Title: Homo sapiens LAMTOR1, Ragulator complex protein LAMTOR1 (entries 1 to 247 of 989)

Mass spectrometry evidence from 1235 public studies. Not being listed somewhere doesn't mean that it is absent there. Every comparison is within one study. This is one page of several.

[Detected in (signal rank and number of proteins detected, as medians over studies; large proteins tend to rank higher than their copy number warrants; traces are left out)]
* hepatocyte-like cells  no. 150 of 3300 (1 study)
* cultured adipocytes  no. 330 of 6000 (1 study)
* microglia  no. 450 of 7200 (1 study)
* MUTZ-3 cells  no. 380 of 4200 (1 study)
* iPSC-derived midbrain progenitor cells  no. 480 of 6700 (1 study)
* mature monocyte-derived dendritic cells  no. 400 of 3800 (1 study)
* cholangiocytes  no. 620 of 7500 (1 study)
* hepatic progenitor cells  no. 440 of 3400 (1 study)
* melanoma tumor  no. 390 of 2700 (1 study)
* patient-derived glioblastoma cells  no. 490 of 4100 (1 study)
* leukemic stem/progenitor cells  no. 720 of 7800 (1 study)
* iPSC-derived macrophages  no. 570 of 4500 (4 studies, 340 to 1800)
* NUGC-4 cells  no. 410 of 2300 (1 study)
* monocyte-derived mature dendritic cells  no. 530 of 3900 (1 study)
* SCC-25 cells  no. 520 of 3300 (1 study)
* COR-L24 cells  no. 850 of 8500 (1 study)
* HGEK-16 gingival keratinocytes (Homo sapiens with Aggregatibacter aphrophilus with Aggregatibacter actinomycetemcomitans)  no. 540 of 3300 (1 study)
* mature monocyte-derived dendritic cells (Homo sapiens with human herpesvirus 2)  no. 580 of 3800 (1 study)
* CaOV3 cells  no. 680 of 5000 (1 study)
* NIH:OVCAR-3 cells  no. 680 of 4900 (1 study)
* monocyte-derived mature dendritic cells (Homo sapiens with Human alphaherpesvirus 1)  no. 620 of 3900 (1 study)
* monocyte-derived mature dendritic cells (Homo sapiens with Human alphaherpesvirus 2)  no. 620 of 3900 (1 study)
* teratoma  no. 580 of 3400 (1 study)
* CD4+ T cells  no. 880 of 7700 (2 studies, 740 to 1000)
* MFM223 and MDA-MB-231 cells  no. 840 of 6900 (1 study)
* skin tumor  no. 820 of 6500 (1 study)
* BEAS-2B cells  no. 730 of 5100 (2 studies, 340 to 1100)
* U-87 MG cells  no. 890 of 7400 (3 studies, 710 to 2400)
* RCC4 cells  no. 830 of 6300 (1 study)
* peripheral blood AML blasts  no. 780 of 5500 (1 study)
* TT cells  no. 950 of 8100 (1 study)
* mature monocyte-derived dendritic cells (Homo sapiens with human herpesvirus 1)  no. 650 of 3800 (1 study)
* peripheral blood leukemia cells  no. 810 of 5600 (3 studies, 720 to 980)
* mobilized peripheral blood CD34+ cells  no. 1000 of 8300 (1 study)
* HGEK-16 gingival keratinocytes (Homo sapiens with Aggregatibacter aphrophilus)  no. 640 of 3300 (1 study)
* organotypic epidermis  no. 910 of 6700 (1 study)
* monocyte-derived macrophages  no. 700 of 3900 (10 studies, middle half 550 to 840)
* SK-N-BE(2)-C cells  no. 770 of 4700 (1 study)
* H460 cells  no. 920 of 6500 (1 study)
* HGEK-16 gingival keratinocytes  no. 640 of 3100 (1 study)
* skin organoid epidermis  no. 970 of 7100 (1 study)
* OVSAHO cells  no. 820 of 5000 (1 study)
* NCI-H660 cells  no. 1100 of 9500 (1 study)
* iPSC-derived dopaminergic neurons  no. 1100 of 8800 (1 study)
* jejunal enteroids  no. 980 of 6700 (1 study)
* PEO1 cells  no. 960 of 6300 (1 study)
* Flp-In T-REx 293 cells  no. 1100 of 8300 (1 study)
* adrenal gland  no. 970 of 6300 (3 studies, 940 to 1800)
* skin mast cells  no. 670 of 2900 (1 study)
* peripheral blood leukocytes  no. 790 of 4100 (1 study)
* HGEK-16 gingival keratinocytes (Homo sapiens with Aggregatibacter actinomycetemcomitans)  no. 720 of 3300 (1 study)
* gingival fibroblasts (Homo sapiens with Human alphaherpesvirus 1)  no. 900 of 5200 (1 study)
* OV231 cells  no. 1100 of 7200 (1 study)
* vertebra bone marrow  no. 930 of 5400 (1 study)
* trophectoderm stem cells  no. 690 of 3000 (1 study)
* A549-ACE2 cells (Homo sapiens with Severe acute respiratory syndrome-related coronavirus)  no. 950 of 5700 (1 study)
* diffuse intrinsic pontine glioma cells  no. 640 of 2600 (1 study)
* JHOC-5 cells  no. 1100 of 6900 (2 studies, 930 to 1200)
* cardiac endothelial cells  no. 1200 of 8400 (1 study)
* KURAMOCHI cells  no. 920 of 5100 (1 study)
* bone marrow  no. 800 of 3800 (2 studies, 510 to 1100)
* Tig120 fibroblasts  no. 760 of 3500 (1 study)
* kidney endothelial cells  no. 1200 of 8500 (1 study)
* adipose tissue mast cells  no. 710 of 3000 (1 study)
* IGROV1 cells  no. 940 of 5200 (1 study)
* aortic valve  no. 810 of 3800 (1 study)
* iPSC-derived midbrain dopaminergic neurons  no. 1100 of 6800 (2 studies, 790 to 1400)
* induced hepatocytes  no. 1000 of 5900 (1 study)
* aortic endothelial cells  no. 1200 of 8600 (1 study)
* thyroid gland  no. 850 of 4000 (3 studies, 500 to 1400)
* HFE145 cells  no. 660 of 2400 (1 study)
* 2-cell embryo  no. 1100 of 6100 (1 study)
* Ewing sarcoma cells  no. 1200 of 7300 (1 study)
* CD8+ CAR-T cells  no. 1100 of 6400 (1 study)
* neural stem cells  no. 1200 of 8400 (2 studies, 1100 to 1400)
* iPSC-derived astrocytes  no. 1100 of 6800 (4 studies, 850 to 2900)
* B cells  no. 680 of 2400 (2 studies, 490 to 860)
* ES-2 cells  no. 970 of 4800 (1 study)
* bile duct  no. 950 of 4600 (1 study)
* lung endothelial cells  no. 1300 of 8500 (1 study)
* OMM2.5 cells  no. 820 of 3400 (1 study)
* blood outgrowth endothelial cells  no. 1300 of 8300 (1 study)
* bronchial epithelial cells (Homo sapiens with Severe acute respiratory syndrome-related coronavirus)  no. 1000 of 5400 (1 study)
* ChiPS4 cells  no. 890 of 3900 (1 study)
* acute myeloid leukemia cells  no. 940 of 4300 (1 study)
* MOLM-13 cells  no. 1100 of 5800 (3 studies, 390 to 2300)
* liver endothelial cells  no. 1300 of 8400 (1 study)
* H441 cells  no. 1300 of 7600 (3 studies, 570 to 1400)
* germinal vesicle oocytes  no. 1100 of 6000 (1 study)
* glioblastoma tumor  no. 810 of 3100 (1 study)
* EA.hy926 cells  no. 1300 of 7900 (2 studies)
* H4 cells  no. 1000 of 5100 (1 study)
* monocyte-derived dendritic cells  no. 670 of 2100 (1 study)
* low-grade serous ovarian carcinoma cell lines  no. 1100 of 5500 (1 study)
* monocytes  no. 800 of 2900 (4 studies, 500 to 1300)
* THP-1 macrophages  no. 1000 of 4800 (9 studies, middle half 680 to 1300)
* bronchial epithelial cells (Homo sapiens with Severe acute respiratory syndrome coronavirus 2)  no. 1100 of 5400 (1 study)
* CuFi-5 cells  no. 900 of 3700 (1 study)
* rectal cancer  no. 940 of 4000 (1 study)
* hCMEC/D3 cells  no. 1100 of 5500 (2 studies, 470 to 1700)
* dermal fibroblasts  no. 1100 of 5300 (10 studies, middle half 670 to 1300)
* VCaP cells  no. 1200 of 6300 (2 studies)
* blood neutrophils  no. 930 of 3900 (8 studies, middle half 690 to 1200)
* skeletal muscle myotubes  no. 880 of 3400 (2 studies, 860 to 900)
* coronary artery smooth muscle cells  no. 910 of 3600 (2 studies, 800 to 1000)
* HCT-15 cells  no. 1200 of 5900 (2 studies, 770 to 1600)
* lentoid bodies  no. 1400 of 8700 (1 study)
* medulloblastoma tumor  no. 1400 of 8300 (1 study)
* A2780 cells  no. 1300 of 7300 (3 studies, 700 to 2300)
* Flp-In 293 cells  no. 1300 of 7700 (1 study)
* 451Lu cells  no. 970 of 4000 (1 study)
* peripheral blood mononuclear cells  no. 1200 of 5900 (5 studies, 660 to 4100)
* macrophages  no. 930 of 3600 (2 studies, 720 to 1100)
* EBC-1 cells  no. 1100 of 5000 (2 studies, 630 to 1600)
* brain endothelial cells  no. 1400 of 8500 (1 study)
* lung adenocarcinoma cells  no. 1300 of 7100 (2 studies, 790 to 1800)
* HMy2.C1R cells  no. 1400 of 7700 (1 study)
* BE(2)-C cells  no. 1400 of 7400 (1 study)
* HBLAK cells  no. 780 of 2400 (1 study)
* astrocytes (Homo sapiens with Severe acute respiratory syndrome coronavirus 2)  no. 1200 of 5600 (1 study)
* pancreatic ductal adenocarcinoma xenograft (Homo sapiens with Mus musculus)  no. 840 of 2800 (1 study)
* astrocytes (Homo sapiens with Human immunodeficiency virus 1 with Severe acute respiratory syndrome coronavirus 2)  no. 1200 of 5600 (1 study)
* MEG-01 cells  no. 1400 of 7300 (2 studies, 1200 to 1500)
* THP-1 cells  no. 1100 of 4800 (17 studies, middle half 880 to 1800)
* KYSE-270 cells  no. 1500 of 8300 (1 study)
* myoblasts  no. 940 of 3400 (1 study)
* LNCaP cells  no. 1200 of 6000 (7 studies, 680 to 2400)
* iPSC-derived microglia  no. 1100 of 4800 (4 studies, 250 to 1800)
* HL-60 cells  no. 1200 of 5400 (5 studies, 490 to 2400)
* myospheres  no. 810 of 2500 (1 study)
* BT40 cells  no. 1100 of 4600 (1 study)
* brainstem organoids  no. 910 of 3000 (1 study)
* hepatic stellate cells  no. 1300 of 6400 (1 study)
* glioblastoma cells  no. 980 of 3400 (6 studies, 720 to 1300)
* CD34+ hematopoietic stem/progenitor cells  no. 1400 of 7000 (1 study)
* myoblasts (Homo sapiens with Zika virus)  no. 960 of 3300 (1 study)
* 1411H cells  no. 760 of 2100 (1 study)
* amniotic fluid cells  no. 870 of 2700 (1 study)
* tumor-associated macrophages  no. 1100 of 4700 (2 studies, 890 to 1400)
* lung microvascular endothelial cells  no. 1100 of 4600 (1 study)
* aortic smooth muscle cells  no. 1200 of 5300 (1 study)
* OVCAR-3 cells  no. 1400 of 7300 (3 studies, 780 to 1500)
* HFF-1 cells (Homo sapiens with Human betaherpesvirus 5)  no. 1200 of 5100 (1 study)
* prostate cancer cells  no. 1400 of 7100 (3 studies, 180 to 1800)
* MKN45 cells  no. 840 of 2400 (1 study)
* neurons  no. 1300 of 5800 (1 study)
* brown adipocytes  no. 940 of 3100 (1 study)
* adipocytes  no. 1000 of 3700 (2 studies, 940 to 1200)
* OPM-2 cells  no. 1600 of 8100 (1 study)
* synovial fibroblasts  no. 1100 of 4100 (2 studies, 990 to 1200)
* bronchoalveolar lavage fluid  no. 1200 of 4600 (1 study)
* spleen  no. 990 of 3200 (1 study)
* lens  no. 520 of 880 (2 studies, 500 to 530)
* bone marrow mesenchymal stromal cells  no. 1200 of 4800 (2 studies, 1100 to 1300)
* SK-N-SH cells  no. 1000 of 3300 (1 study)
* SU.86.86 cells  no. 1600 of 7900 (1 study)
* epidermal keratinocytes  no. 1000 of 3400 (2 studies, 790 to 1200)
* HFF-1 cells  no. 1200 of 4700 (4 studies, 1100 to 1800)
* foreskin fibroblasts  no. 960 of 3000 (3 studies, 400 to 4500)
* HK-2 cells  no. 1200 of 4600 (2 studies, 950 to 1400)
* T-REx-293 cells  no. 1500 of 7100 (2 studies, 1400 to 1500)
* naive B cells  no. 1000 of 3300 (2 studies, 690 to 1300)
* RD cells  no. 1600 of 7700 (2 studies, 1300 to 1900)
* dermal microvascular endothelial cells  no. 1500 of 6700 (2 studies, 770 to 2100)
* right ventricle myocardium  no. 920 of 2600 (1 study)
* medulloblastoma  no. 1600 of 7700 (2 studies, 1400 to 1800)
* left ventricle myocardium  no. 920 of 2700 (1 study)
* IMR-90 cells  no. 1600 of 7500 (1 study)
* bone marrow plasma cells  no. 1100 of 3900 (1 study)
* ovarian tumor  no. 1500 of 7300 (3 studies, 1500 to 2000)
* jejunal enterocytes  no. 1400 of 6200 (1 study)
* CD34+ bone marrow cells  no. 1200 of 4100 (1 study)
* QBI-293 cells  no. 1500 of 7000 (1 study)
* LS180 cells  no. 1900 of 11000 (1 study)
* olfactory neuroepithelial cells  no. 990 of 2900 (1 study)
* temporal cortex  no. 1300 of 4800 (2 studies, 1100 to 1400)
* HT-29 cells  no. 1500 of 7100 (6 studies, 660 to 3900)
* skin fibroblasts  no. 1200 of 4100 (8 studies, middle half 960 to 1800)
* umbilical vein endothelial cells  no. 1400 of 5600 (4 studies, 1300 to 2100)
* A1847 cells  no. 1200 of 4400 (1 study)
* double-positive cells  no. 1400 of 5800 (1 study)
* kidney  no. 1000 of 3100 (6 studies, 550 to 1400)
* iris  no. 970 of 2800 (1 study)
* glomeruli  no. 1200 of 4000 (2 studies, 1100 to 1200)
* jejunal mucosa  no. 1500 of 6400 (1 study)
* THP-1 cells (Homo sapiens with Semliki Forest virus)  no. 1300 of 4900 (1 study)
* cortical organoids  no. 1300 of 4900 (3 studies, 1300 to 1800)
* T24 cells  no. 1400 of 5700 (3 studies, 1200 to 2600)
* hESC-derived organoids  no. 1600 of 7200 (1 study)
* gingival crevicular fluid (Homo sapiens with microbial community)  no. 920 of 2500 (1 study)
* LS1034 cells  no. 1700 of 7900 (1 study)
* iPSC-derived cardiomyocytes  no. 1300 of 4600 (8 studies, middle half 890 to 2000)
* NB4 cells  no. 1300 of 4900 (2 studies, 540 to 2100)
* HMC3 cells  no. 1700 of 8100 (2 studies, 640 to 2800)
* exocrine pancreas  no. 1400 of 5800 (2 studies, 1300 to 1600)
* HEK293A cells  no. 1200 of 4400 (1 study)
* skeletal muscle fibers  no. 870 of 2100 (2 studies, 710 to 1000)
* A375R cells  no. 1400 of 5600 (1 study)
* VL-17A cells  no. 1500 of 6100 (1 study)
* platelets  no. 1100 of 3300 (6 studies, 650 to 1700)
* bronchial epithelial cells  no. 1300 of 4600 (2 studies, 1000 to 1600)
* LP-1 cells  no. 1700 of 8100 (1 study)
* SK-N-SH cells (Homo sapiens with West Nile virus)  no. 1100 of 3200 (1 study)
* MV4-11 cells  no. 1500 of 6300 (6 studies, 700 to 2200)
* pancreatic islets  no. 1400 of 5200 (2 studies, 940 to 1800)
* endothelial colony forming cells  no. 1800 of 8300 (1 study)
* subcutaneous adipose tissue  no. 1100 of 3100 (4 studies, 520 to 1200)
* iPSC-derived retinal pigment epithelium  no. 1700 of 7600 (1 study)
* SNU-387 cells  no. 1600 of 6300 (2 studies, 980 to 2100)
* KGN cells  no. 1200 of 4100 (3 studies, 700 to 1700)
* glioma stem cells  no. 1600 of 7000 (3 studies, 1400 to 4800)
* kidney cortex  no. 1300 of 4600 (2 studies, 1300 to 1400)
* leukocytes  no. 580 of 880 (1 study)
* SW1463 cells  no. 1800 of 8600 (1 study)
* Kasumi-1 cells  no. 1400 of 5200 (2 studies, 630 to 2200)
* chronic lymphocytic leukemia cells  no. 1200 of 3800 (3 studies, 740 to 2200)
* NB1 cells  no. 1800 of 8300 (2 studies, 1000 to 2600)
* HAP1 cells  no. 1700 of 7000 (10 studies, middle half 1100 to 2600)
* induced pluripotent stem cells  no. 1700 of 7100 (17 studies, middle half 1400 to 2300)
* AML blasts  no. 1500 of 5800 (2 studies, 910 to 2200)
* breast tumor  no. 1300 of 4400 (6 studies, 880 to 2100)
* PC-3 cells  no. 1600 of 6600 (8 studies, middle half 1600 to 2500)
* A549-ACE2 cells (Homo sapiens with Severe acute respiratory syndrome coronavirus 2)  no. 1500 of 5400 (2 studies, 940 to 2000)
* H1299 cells  no. 1700 of 7300 (3 studies, 1500 to 4400)
* granulosa cells  no. 1300 of 4000 (4 studies, 920 to 2200)
* cardiac fibroblasts  no. 1100 of 3200 (2 studies, 1000 to 1300)
* 1321N1 cells  no. 2100 of 11000 (1 study)
* blood platelets  no. 1200 of 3200 (3 studies, 730 to 2300)
* stem cell-derived islets  no. 1400 of 4700 (1 study)
* LGG275 astrocytoma cells  no. 1500 of 5300 (1 study)
* AC16 cells  no. 1600 of 6500 (2 studies, 1400 to 1800)
* NCI-H292 cells  no. 920 of 2000 (1 study)
* limbal epithelial stem cells  no. 1300 of 4100 (1 study)
* neutrophils  no. 1100 of 2900 (5 studies, 470 to 1500)
* EGI-1 cells  no. 1600 of 5800 (1 study)
* occipital cortex  no. 1300 of 3800 (1 study)
* HUVEC  no. 1600 of 6300 (6 studies, 990 to 3000)
* NUGC cells  no. 980 of 2200 (1 study)
* OE19 cells  no. 1200 of 3200 (1 study)
* kidney organoids  no. 1300 of 3800 (2 studies, 1100 to 1400)
* MNT-1 cells  no. 1600 of 5800 (2 studies, 1200 to 1900)
* PSN1 cells  no. 2000 of 8900 (1 study)
* neural progenitor cells  no. 1700 of 6500 (4 studies, 1400 to 2800)
* pluripotent stem cells  no. 1600 of 5600 (1 study)
* A549-ACE2 cells  no. 1500 of 5400 (2 studies, 940 to 2100)
* SW1990 cells  no. 1800 of 7000 (1 study)
* heart left ventricle  no. 1600 of 5500 (3 studies, 1200 to 3000)